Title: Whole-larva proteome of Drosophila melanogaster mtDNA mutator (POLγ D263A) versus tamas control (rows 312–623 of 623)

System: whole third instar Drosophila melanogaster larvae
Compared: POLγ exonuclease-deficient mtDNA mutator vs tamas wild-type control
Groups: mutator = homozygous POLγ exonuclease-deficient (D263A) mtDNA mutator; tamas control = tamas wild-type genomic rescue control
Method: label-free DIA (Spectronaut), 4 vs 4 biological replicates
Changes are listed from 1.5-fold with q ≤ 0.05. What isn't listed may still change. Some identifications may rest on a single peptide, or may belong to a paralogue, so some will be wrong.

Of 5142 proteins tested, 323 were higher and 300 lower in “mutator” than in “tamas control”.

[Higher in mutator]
gene,accession,description,factor,replicates agreeing
Dmel\CG31789,Q8INX6,LP09219p,2-fold,4/4
Dmel\CG7054,Q9VD02,GH14779p,2-fold,4/4
Dmel\CG6409,Q9VTC3,GH07049p,2-fold,4/4
CG30022;CG30023,Q86PD3,"Persulfide dioxygenase ETHE1, mitochondrial",2-fold,4/4
Cpr78Ca,Q9VP56,Cuticular protein 78Ca,2-fold,4/4
Listericin,A1Z8G7,FI09243p,2-fold,4/4
Dmel\CG15653,Q9W2M9,FI16623p1,2-fold,4/4
Col4a1,P08120,Collagen alpha-1(IV) chain,2-fold,4/4
Srrm234,A8JNI2,"Serine-arginine repetitive matrix 2/3/4, isoform F",2-fold,4/4
CG9416-PA,Q8MT48,FXNA-like protease,2-fold,4/4
hdly,A8JR58,"Hadley, isoform B",2-fold,4/4
Dif,P98149,Dorsal-related immunity factor Dif,2-fold,4/4
Dmel\CG5506,Q9VVM2,LP12049p,2-fold,4/4
Qsox2,Q9VD61,Sulfhydryl oxidase,2-fold,4/4
thw,Q9VI80,Thawb,2-fold,4/4
Tspo,Q9VPR1,GH02075p,2-fold,4/4
CHKov2,Q9VBS0,CHK domain ov2,1.9-fold,4/4
Rab3,P25228,Ras-related protein Rab-3,1.9-fold,4/4
CG1827,Q8MR45,Putative N(4)-(beta-N-acetylglucosaminyl)-L-asparaginase CG1827,1.9-fold,4/4
sle,Q8INM3,Protein slender lobes,1.9-fold,4/4
PGRP-SC2,Q9V4X2,Peptidoglycan-recognition protein SC2,1.9-fold,4/4
Pdxk,Q7KUC2,Pyridoxal kinase,1.9-fold,4/4
dpy,M9PB30,"Dumpy, isoform Q",1.9-fold,4/4
Wbp2,F0JAQ9,MIP27169p,1.9-fold,4/4
Dmel\CG17475,Q9VEM8,"Uncharacterized protein, isoform A",1.9-fold,4/4
CG13335,Q8IH23,GEO02102p1,1.9-fold,4/4
Dmel\CG18477,Q7KT73,LP15124p,1.9-fold,4/4
Dmel\CG5773,A1ZB19,CG5773 protein,1.9-fold,4/4
blo,A0A0B4LEW1,"Bloated, isoform E",1.9-fold,4/4
CG15099,A1ZBE8,Protein DOP1 homolog,1.9-fold,4/4
Dmel\CG7737,A0A0B4LET0,"Uncharacterized protein, isoform B",1.9-fold,4/4
Tpc1,Q7K0L7,Mitochondrial thiamine pyrophosphate carrier,1.9-fold,4/4
Swim,Q7JWQ7,RE01730p,1.9-fold,4/4
Drip,Q9V5Z7,Aquaporin,1.9-fold,4/4
Dmel\CG43175,A0A0B4K6A8,"Uncharacterized protein, isoform A",1.9-fold,4/4
vkg,Q9VMV5,"Viking, isoform A",1.9-fold,4/4
Cys,P23779,Cystatin-like protein,1.9-fold,4/4
Dmel\CG2157,Q9VZ59,LP02042p,1.9-fold,4/4
Cyp6a23,Q9V771,Probable cytochrome P450 6a23,1.9-fold,4/4
Dmel\CG9953,Q9VS02,Serine protease K12H4.7,1.9-fold,4/4
GstE5,A1ZB70,Glutathione S transferase E5,1.8-fold,4/4
kumpel,B7Z0Q5,"Kin of rumpel, isoform A",1.8-fold,4/4
Dmel\CG9917,Q9VXH7,FI17510p1,1.8-fold,4/4
nw,A1ZAU3,"Narrow, isoform E",1.8-fold,4/4
Dmel\CG31769,Q8SZK5,RH26533p,1.8-fold,4/4
retm,Q9VMD6,Protein real-time,1.8-fold,4/4
Dmel\CG13722,Q9VZB2,Uncharacterized protein,1.8-fold,4/4
Spn88Ea,Q9VFC2,Serine protease inhibitor 88Ea,1.8-fold,4/4
Dmel\CG5399,Q9VF46,GH25158p,1.8-fold,4/4
Dmel\CG8086,M9NCS7,"Uncharacterized protein, isoform G",1.8-fold,4/4
shot,A1Z9J3,"Short stop, isoform H",1.8-fold,4/4
Dmel\CG34454,A8JNG6,Kazal-like domain-containing protein,1.8-fold,4/4
Peritrophin-15a,Q9VLL8,Peritrophin-15a,1.8-fold,4/4
FeCh,Q9V9S8,"Ferrochelatase, mitochondrial",1.8-fold,4/4
DPCoAC,A0A0B4LIE8,Mitochondrial coenzyme A transporter SLC25A42,1.8-fold,4/4
cindr,A0A0B4KHG1,"CIN85 and CD2AP related, isoform G",1.8-fold,4/4
Eaat1,A0A6H2EIE0,Amino acid transporter,1.8-fold,4/4
Marc,A1Z803,FI02892p,1.8-fold,4/4
Dmel\CG10912,Q7K1H9,GH07575p,1.8-fold,4/4
Dmel\CG15423,Q9VQW5,GEO10314p1,1.8-fold,4/4
Dmel\CG11655,Q9VXV4,RH04535p,1.8-fold,4/4
BVRA,M9PE54,"Trans-1,2-dihydrobenzene-1,2-diol dehydrogenase",1.8-fold,4/4
BcDNA:GH18955,Q9W310,GH18955p,1.8-fold,4/4
Pld3,Q9VIF2,GM01519p,1.8-fold,4/4
Agpat2,Q7KTI0,1-acyl-sn-glycerol-3-phosphate acyltransferase,1.8-fold,4/4
Dmel\CG3868,Q9VUE4,Uncharacterized protein,1.8-fold,4/4
betaTub60D,A0A0B4LGH1,Tubulin beta chain,1.8-fold,4/4
RPA2,Q9VIH1,CG9273 protein,1.8-fold,4/4
AstC,Q95NV8,"Allatostatin C, isoform B",1.8-fold,4/4
Chd64,Q9VZI1,Transgelin,1.8-fold,4/4
Hsp70Ba/Hsp70Bc/Hsp70Bb/…,Q8INI8,Major heat shock 70 kDa protein Ba,1.7-fold,4/4
Dmel\CG7191,Q9VLX6,HL01609p,1.7-fold,4/4
Dmel\CG17124,Q9VKQ5,GEO07393p1,1.7-fold,4/4
Dmel\CG10877,Q9VDL4,LP04613p,1.7-fold,4/4
Cpr11B,Q9VYM0,CG2555-PA,1.7-fold,4/4
GstD9,Q9VGA0,"Glutathione S transferase D9, isoform A",1.7-fold,4/4
Dmel\CG1648,Q7K2P3,GH20817p,1.7-fold,4/4
regucalcin,Q76NR6,Regucalcin,1.7-fold,4/4
Dmel\CG14275,Q9VLP1,GEO08095p1,1.7-fold,4/4
babos,Q9W258,"Babos, isoform A",1.7-fold,4/4
Pur-alpha,Q95RR6,LD15002p,1.7-fold,4/4
Dnah3,Q9VZ77,"Dynein, axonemal, heavy chain 3, isoform D",1.7-fold,4/4
RPA3,Q9VYW3,GEO08380p1,1.7-fold,4/4
CG3950,M9PDW8,"Uncharacterized protein, isoform T",1.7-fold,4/4
Tsp42Ee,Q7KJ73,Tetraspanin,1.7-fold,4/4
Dmel\CG31809,Q8INZ8,"Uncharacterized protein, isoform B",1.7-fold,4/4
P5cr-2,Q9VEJ3,Pyrroline-5-carboxylate reductase,1.7-fold,4/4
mbo,Q9GYU8,Nuclear pore complex protein Nup88,1.7-fold,4/4
Sgsh,Q9VE24,N-sulfoglucosamine sulfohydrolase,1.7-fold,4/4
dally,Q24114,Division abnormally delayed protein,1.7-fold,4/4
Acph-1,Q8I0P9,acid phosphatase,1.7-fold,4/4
Dmel\CG11550,Q9V9V4,CRAL-TRIO domain-containing protein,1.7-fold,4/4
CG13601,Q9VCG3,Putative OPA3-like protein CG13603,1.7-fold,4/4
yellow-e,Q9VFV1,RE55542p,1.7-fold,4/4
38C.55,Q9VIM0,Lysosomal Pro-X carboxypeptidase,1.7-fold,4/4
Tg,Q8IPH0,protein-glutamine gamma-glutamyltransferase,1.7-fold,4/4
Cyp4ad1,Q9V4T3,Probable cytochrome P450 4ad1,1.7-fold,4/4
Dscam1,Q0E9L2,"Down syndrome cell adhesion molecule 1, isoform AR",1.7-fold,4/4
pain,Q9W0Y6,Transient receptor potential cation channel protein painless,1.7-fold,4/4
FBgn 33734,Q7K4T8,LD23856p,1.7-fold,4/4
hoe1,F0JAH7,"Hoepel1, isoform H",1.7-fold,4/4
Dmel\CG3520,Q9W1Q5,FI21439p1,1.7-fold,4/4
GstE1,Q7KK90,GH14654p,1.7-fold,4/4
Ppn,Q868Z9,Papilin,1.7-fold,4/4
flap,A0A0B4KFX8,"Flapper, isoform C",1.7-fold,4/4
Fdx1,P37193,"Adrenodoxin-like protein 1, mitochondrial",1.7-fold,4/4
beta-Man,A0A0B4KGF7,beta-mannosidase,1.7-fold,4/4
CCG31673,Q9VII9,Glyoxylate reductase/hydroxypyruvate reductase,1.7-fold,4/4
NtR,A0A0B4K8A6,"NtR, isoform B",1.6-fold,4/4
Cyp4p1,Q9V558,Cytochrome P450 4p1,1.6-fold,4/4
osi,Q9VJG4,Electron transfer flavoprotein regulatory factor 1 homolog,1.6-fold,4/4
Gld,P18173,"Glucose dehydrogenase [FAD, quinone]",1.6-fold,4/4
TMPK,A1ZB29,Thymidylate kinase,1.6-fold,4/4
Npc2a,Q9VQ62,NPC intracellular cholesterol transporter 2 homolog a,1.6-fold,4/4
Myo31DF,Q23978,Unconventional myosin ID,1.6-fold,4/4
Dmel\CG8516,Q9VH63,Uncharacterized protein,1.6-fold,4/4
rgn,M9PFV8,"Regeneration, isoform B",1.6-fold,4/4
EbpIII,Q9W1C9,Ejaculatory bulb-specific protein 3,1.6-fold,4/4
pst,Q8IQ80,GH06117p,1.6-fold,4/4
Sfxn2,Q9VVW3,Sideroflexin-2,1.6-fold,4/4
hui,Q7JVV8,CG10200,1.6-fold,4/4
nrv3,M9PDX8,"Nervana 3, isoform E",1.6-fold,4/4
Dmel\CG14445,Q9W426,"Uncharacterized protein, isoform A",1.6-fold,4/4
bcn92,O46098,LYR motif-containing protein 4 homolog,1.6-fold,4/4
Svil,Q7KV92,"Supervillin, isoform X",1.6-fold,4/4
Fer2LCH,Q9VA83,Ferritin light chain,1.6-fold,4/4
O-fut1,Q9V6X7,GDP-fucose protein O-fucosyltransferase 1,1.6-fold,4/4
Dmel\CG4594,Q9VL67,"Enoyl-CoA delta isomerase 1, mitochondrial",1.6-fold,4/4
Dmel\CG7632,Q9VP50,SD17025p,1.6-fold,4/4
Cpr49Ag,A1Z8Z3,Cuticular protein 49Ag,1.6-fold,4/4
msn,Q9W002,non-specific serine/threonine protein kinase,1.6-fold,4/4
ImpL2,Q09024,Neural/ectodermal development factor IMP-L2,1.6-fold,4/4
AAF47782,B7Z0B2,"Uncharacterized protein, isoform E",1.6-fold,4/4
Vps2,Q9VBI3,RH72336p,1.6-fold,4/4
Strica,Q7KHK9,DREAM,1.6-fold,4/4
Dbp80,O61305,DEAD-box helicase Dbp80,1.6-fold,4/4
Dmel\CG17327,Q9VG06,peptidyl-tRNA hydrolase,1.6-fold,4/4
Dmel\CG1572,Q9VYX8,LD04844p,1.6-fold,4/4
AnxB11,Q9VXG4,Annexin B11,1.6-fold,4/4
if,P12080,Integrin alpha-PS2,1.6-fold,4/4
anon-WO02059370.13,Q9VDT5,Carboxypeptidase,1.6-fold,4/4
Prestin,Q9VVM6,FI18412p1,1.6-fold,4/4
cact,Q03017,NF-kappa-B inhibitor cactus,1.6-fold,4/4
Sr-CI,Q9V3H7,SR-CI,1.6-fold,4/4
Tep3,Q9VLY7,TEP1-F,1.6-fold,4/4
Swip-1,Q9VJ26,EF-hand domain-containing protein D2 homolog,1.6-fold,4/4
Acadvl,A1ZBJ2,"Very long-chain specific acyl-CoA dehydrogenase, mitochondrial",1.6-fold,4/4
dl,P15330,Embryonic polarity protein dorsal,1.5-fold,4/4
Ote,P20240,Otefin,1.5-fold,4/4
Cyp6a17,Q9V770,Probable cytochrome P450 6a17,1.5-fold,4/4
Dmel\CG2233,Q9W3L4,GH20802p,1.5-fold,4/4
CG11005,Q8SX57,LD44221p,1.5-fold,4/4
Coprox,Q9V3D2,Oxygen-dependent coproporphyrinogen-III oxidase,1.5-fold,4/4
bero,Q9VII1,UPAR/Ly6 domain-containing protein bero,1.5-fold,4/4
Spn28Dc,Q9VLU4,Serine protease inhibitor 28Dc,1.5-fold,4/4
Dmel\CG8066,Q9VFI3,GEO08281p1,1.5-fold,4/4
prc,Q9VTR6,Pericardin,1.5-fold,4/4
rho-7,A1Z8R8,"Presenilins-associated rhomboid-like protein, mitochondrial",1.5-fold,4/4
CG15785,M9MS70,"Uncharacterized protein, isoform C",1.5-fold,4/4
Dmel\CG12065,A0A6H2EDG9,"Uncharacterized protein, isoform G",1.5-fold,4/4
Ifrd1,Q9VQI5,Interferon-related developmental regulator 1,1.5-fold,4/4
Dmel\CG7523,Q9VEH2,Transmembrane protein 192,1.5-fold,4/4
CG13284-RB,D5SHN1,MIP22165p,1.5-fold,4/4
13506,Q9W259,FI23916p1,1.5-fold,4/4
CG5839,Q8SWX4,Aminopeptidase,1.5-fold,4/4
Lcp4,P07189,Larval cuticle protein 4,1.5-fold,4/4
p38a,O62618,Mitogen-activated protein kinase p38a,1.5-fold,4/4
Mkk4,O61444,mitogen-activated protein kinase kinase,1.5-fold,4/4
Klp10A,Q960Z0,Kinesin-like protein Klp10A,1.5-fold,4/4

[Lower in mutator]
gene,accession,description,factor,replicates agreeing
COX7A,Q9VHS2,"Cytochrome c oxidase subunit 7A, mitochondrial",2-fold,4/4
mRpS24,Q9VCC3,Small ribosomal subunit protein uS3m,2-fold,4/4
PH4alphaMP,Q9VA65,procollagen-proline 4-dioxygenase,2-fold,4/4
su(r),Q9W374,Dihydropyrimidine dehydrogenase [NADP(+)],2-fold,4/4
rho-4,Q9VYW6,Rhomboid-4,2-fold,4/4
HemK2,Q9VQF8,Methyltransferase HEMK2,2-fold,4/4
Dmel\CG5376,Q9VCZ7,Uncharacterized protein,1.9-fold,4/4
ND-MLRQ,Q8SYJ2,GEO09626p1,1.9-fold,4/4
COX4,Q9VIQ8,Cytochrome c oxidase subunit 4,1.9-fold,4/4
Fatp3,Q8SXR7,Very long-chain fatty acid transport protein,1.9-fold,4/4
Dmel\CG3609,Q9VQB4,"Trans-1,2-dihydrobenzene-1,2-diol dehydrogenase",1.9-fold,4/4
mRpL1,Q9VHT5,Large ribosomal subunit protein uL1m,1.9-fold,4/4
Cyp4s3,Q9VXY0,Probable cytochrome P450 4s3,1.9-fold,4/4
mRpL38,Q9VY48,Large ribosomal subunit protein mL38,1.9-fold,4/4
Mal-A6,A1Z7F1,alpha-glucosidase,1.9-fold,4/4
obst-B,Q9Y156,BcDNA.GH02976,1.9-fold,4/4
Alp1,M9PD70,alkaline phosphatase,1.9-fold,4/4
Dmel\CG5114,Q9VUI8,GM02567p,1.9-fold,4/4
Dmel\CG11594,Q9VZJ8,FGGY carbohydrate kinase domain-containing protein,1.9-fold,4/4
Tsp42Eg,Q7JWP5,Tetraspanin,1.9-fold,4/4
Dmel\CG15343,Q9W3G8,pyridoxal 5'-phosphate synthase,1.9-fold,4/4
Dmel\CG9837,E1JIF5,"Uncharacterized protein, isoform D",1.9-fold,4/4
yellow-d2,Q9W1R0,RH49821p,1.9-fold,4/4
Fbp2,P54398,Fat body protein 2,1.9-fold,4/4
Dmel\CG14721,A0A0B4KFS3,Thiamine pyrophosphokinase 1,1.9-fold,4/4
Npc2g,Q9VA42,"Niemann-Pick type C-2g, isoform A",1.8-fold,4/4
Pgd,P41572,"6-phosphogluconate dehydrogenase, decarboxylating",1.8-fold,4/4
COX7B,Q9VVG5,RH19679p,1.8-fold,4/4
Cyp4e2,Q27606,Cytochrome P450 4e2,1.8-fold,4/4
Dmel\CG6432,Q9VC92,"Acyl-CoA synthetase short-chain family member 3, mitochondrial",1.8-fold,4/4
mthl12,P83119,Probable G-protein coupled receptor Mth-like 12,1.8-fold,3/3
Lipt1,Q8SX78,LD05679p,1.8-fold,4/4
Acly,A0A0B4LFH8,ATP-citrate synthase,1.8-fold,4/4
mRpL40,Q9VGP7,Large ribosomal subunit protein mL40,1.8-fold,4/4
Sdc,P49415,Syndecan,1.8-fold,4/4
Zfrp8,Q9W1A3,"Zinc finger protein RP-8, isoform A",1.8-fold,4/4
CT16527,Q9VPZ5,GH04232p,1.8-fold,4/4
Cpr23B,Q9VQH5,Cuticular protein 23B,1.8-fold,4/4
Cyp6a13,Q9V4U9,Probable cytochrome P450 6a13,1.8-fold,4/4
CG13657,Q9VBT4,IP12282p,1.8-fold,4/4
CG4666,Q9W440,Protein THEM6,1.8-fold,4/4
mRpL47,Q8T3V6,Large ribosomal subunit protein uL29m,1.8-fold,4/4
Dmel\CG5793,Q9VDE2,oxaloacetate tautomerase,1.8-fold,4/4
mRpL46,Q9W086,Large ribosomal subunit protein mL46,1.8-fold,4/4
mRpL53,A1Z9J6,Large ribosomal subunit protein mL53,1.8-fold,4/4
mRpL20,Q9VU36,Large ribosomal subunit protein bL20m,1.8-fold,4/4
Mnr,Q9VRF7,GH09530p,1.8-fold,4/4
verm,E1JI40,"Vermiform, isoform I",1.8-fold,4/4
sut1,Q7KK97,LD44652p,1.8-fold,4/4
Cyp4g1,Q9V3S0,Cytochrome P450 4g1,1.7-fold,4/4
Dmel\CG4020,Q9W459,Fatty acyl-CoA reductase,1.7-fold,4/4
Dmel\CG2065,Q7JYX2,NADP-retinol dehydrogenase,1.7-fold,4/4
KLHL18,Q9VGE5,Kelch-like protein diablo,1.7-fold,4/4
pr,P48611,6-pyruvoyl tetrahydrobiopterin synthase,1.7-fold,4/4
Mthfs,Q8MLS1,5-formyltetrahydrofolate cyclo-ligase,1.7-fold,4/4
UQCR-14,Q9VXI6,Cytochrome b-c1 complex subunit 7,1.7-fold,4/4
Dmel\CG11241,A8E6R2,"Alanine--glyoxylate aminotransferase 2, mitochondrial",1.7-fold,4/4
LD24471,O77477,LD24471p,1.7-fold,4/4
mRpL55,Q9VE04,Large ribosomal subunit protein mL55,1.7-fold,4/4
Nt5a,Q961B3,5'-nucleotidase domain-containing protein 1,1.7-fold,4/4
lincRNA.S5087,Q9VUC9,"Uncharacterized protein, isoform A",1.7-fold,4/4
eIF2A,Q9VNX8,Eukaryotic translation initiation factor 2A,1.7-fold,4/4
SpdS,Q9VHA1,"Spermidine synthase, isoform A",1.7-fold,4/4
Galm2,Q9VRU1,Aldose 1-epimerase,1.7-fold,4/4
312,Q9W0F9,Mitochondrial assembly of ribosomal large subunit protein 1,1.7-fold,4/4
mRpL41,Q7JZM8,Large ribosomal subunit protein mL41,1.7-fold,4/4
Pebp1,Q9VD01,LP12095p,1.7-fold,4/4
ari-1,Q94981,E3 ubiquitin-protein ligase ariadne-1,1.7-fold,4/4
SmydA-8,P83501,"SET domain-containing protein SmydA-8, isoform B",1.7-fold,4/4
Cbs,Q9VRD9,Cystathionine beta-synthase,1.7-fold,4/4
mRpL23,Q9W021,Large ribosomal subunit protein uL23m,1.7-fold,4/4
wbl,O44342,Protein windbeutel,1.7-fold,4/4
Dmel\CG3534,Q9VEQ0,Xylulose kinase,1.7-fold,4/4
Mgstl,Q8SY19,Microsomal glutathione S-transferase 1,1.7-fold,4/4
Sord2,O96299,Sorbitol dehydrogenase,1.7-fold,4/4
mRpS30,Q9VXP3,GH05406p,1.7-fold,4/4
Dmel\CG34301,Q6IKG0,GEO11065p1,1.7-fold,4/4
Dmel\CG7582,Q9VAJ0,lysoplasmalogenase,1.7-fold,4/4
Dmel\CG17855,Q9VLB2,IP09645p,1.7-fold,4/4
Cat,P17336,Catalase,1.7-fold,4/4
mRpL15,Q9VPF6,Large ribosomal subunit protein uL15m,1.7-fold,4/4
mRpS34,Q9VV39,Mitochondrial ribosomal protein S34,1.7-fold,4/4
BG:DS00941.11,Q961T9,GH07914p,1.7-fold,4/4
Gtpbp2,Q86BS2,"Uncharacterized protein, isoform B",1.6-fold,4/4
Gldc,Q9VH09,Glycine cleavage system P protein,1.6-fold,4/4
Dmel\CG3734,Q8SXS7,RE36938p,1.6-fold,4/4
mRpL12,Q9VSR5,GM03767p,1.6-fold,4/4
Vha16-1,P23380,V-type proton ATPase 16 kDa proteolipid subunit c,1.6-fold,4/4
Sec61beta,Q7JZN0,Protein transport protein Sec61 subunit beta,1.6-fold,4/4
mRpL14,Q9W4Z2,Large ribosomal subunit protein uL14m,1.6-fold,4/4
mRpL27,Q86BM8,Large ribosomal subunit protein bL27m,1.6-fold,4/4
Hacd2,Q9VJX8,Very-long-chain (3R)-3-hydroxyacyl-CoA dehydratase,1.6-fold,4/4
Pdi,P54399,Protein disulfide-isomerase,1.6-fold,4/4
EMC3,Q9VKR0,ER membrane protein complex subunit 3,1.6-fold,4/4
mRpL30,Q9W4I3,Large ribosomal subunit protein uL30m,1.6-fold,4/4
Dmel\CG9903,Q9VXF5,P3 protein,1.6-fold,4/4
Dmel\CG2663,Q8I099,"Uncharacterized protein, isoform A",1.6-fold,3/3
RpS21,O76927,Small ribosomal subunit protein eS21,1.6-fold,4/4
Cyt-b5-r,P19967,Cytochrome b5-related protein,1.6-fold,4/4
Tkt,Q9VHN7,transketolase,1.6-fold,4/4
ReepB,A1Z9M2,Receptor expression-enhancing protein,1.6-fold,4/4
Dmel\CG7966,Q9VFZ4,Methanethiol oxidase,1.6-fold,4/4
Ppdh,Q7K0F7,"Carbonyl reductase, isoform A",1.6-fold,4/4
His1,P02255,Histone H1,1.6-fold,4/4
Pgant9,Q8MRC9,Putative polypeptide N-acetylgalactosaminyltransferase 9,1.6-fold,4/4
Dmel\CG9701,Q9VV98,Cytosolic beta-glucosidase,1.6-fold,4/4
FBgn 32261,Q9VKU3,Large ribosomal subunit protein mL62,1.6-fold,4/4
mRpL37,Q9VGW9,Large ribosomal subunit protein mL37,1.6-fold,4/4
Pfas,P35421,Phosphoribosylformylglycinamidine synthase,1.6-fold,4/4
cg17026,Q9VUW1,Inositol-1-monophosphatase,1.6-fold,4/4
Atg8b,Q9VEG5,"Autophagy-related 8b, isoform A",1.6-fold,4/4
Amacr,Q9VIK0,"Alpha-methylacyl-CoA racemase, isoform A",1.6-fold,4/4
Dmel\CG17271,Q9VDI5,"Uncharacterized protein, isoform A",1.6-fold,4/4
mRpL43,Q9W1L1,Large ribosomal subunit protein mL43,1.6-fold,4/4
Tapdelta,Q7KLX3,Translocon-associated protein subunit delta,1.6-fold,4/4
slf,Q8SZK9,HL04814p,1.6-fold,4/4
cDIP,Q9VDD5,Common Dpr-interacting protein,1.6-fold,4/4
Gnpnat,Q9VAI0,Probable glucosamine 6-phosphate N-acetyltransferase,1.6-fold,4/4
ATP6AP2,Q9VHG4,ATPase H(+)-transporting accessory protein 2,1.6-fold,4/4
mRpL44,Q9VNC1,Large ribosomal subunit protein mL44,1.5-fold,4/4
mRpL19,Q9VHN6,Large ribosomal subunit protein bL19m,1.5-fold,4/4
wat,Q8MS59,Fatty acyl-CoA reductase wat,1.5-fold,4/4
Art3,Q9VFB3,type I protein arginine methyltransferase,1.5-fold,4/4
Pgam1,Q9VAN7,Phosphoglycerate mutase,1.5-fold,4/4
Cchl,Q9VD55,Holocytochrome c-type synthase,1.5-fold,4/4
Dmel\CG13893,Q8SYC4,RE68566p,1.5-fold,4/4
Ahcy,Q27580,Adenosylhomocysteinase,1.5-fold,4/4
Dmel\CG9536,Q9VMD2,LD47671p,1.5-fold,4/4
Argl,Q9VLG9,"Argininosuccinate lyase, isoform B",1.5-fold,4/4
Dmel\CG12560,Q9VLU3,IP09231p,1.5-fold,4/4
Tom6,Q6IGW6,GEO13367p1,1.5-fold,4/4
TFAM,Q86BR8,"Mitochondrial transcription factor A, isoform B",1.5-fold,4/4
Uros1,Q9W3B3,Uroporphyrinogen-III synthase,1.5-fold,4/4
mRpL18,Q7JVK1,Large ribosomal subunit protein uL18m,1.5-fold,4/4
Asph,A0A0B4KFS5,"Aspartyl beta-hydroxylase, isoform L",1.5-fold,4/4
SmydA-1,Q7K561,GH11294p,1.5-fold,4/4
Tsp29Fa,Q9VLH1,Tetraspanin,1.5-fold,4/4
eEF2,P13060,Eukaryotic translation elongation factor 2,1.5-fold,4/4
Pgls,Q9VZ64,Probable 6-phosphogluconolactonase,1.5-fold,4/4
Lsp1alpha,P11995,Larval serum protein 1 alpha chain,1.5-fold,4/4
Adh,P00334,Alcohol dehydrogenase,1.5-fold,4/4
mRpL17,Q9W0S6,Large ribosomal subunit protein bL17m,1.5-fold,4/4
mRpL24,Q9VMY1,Large ribosomal subunit protein uL24m,1.5-fold,4/4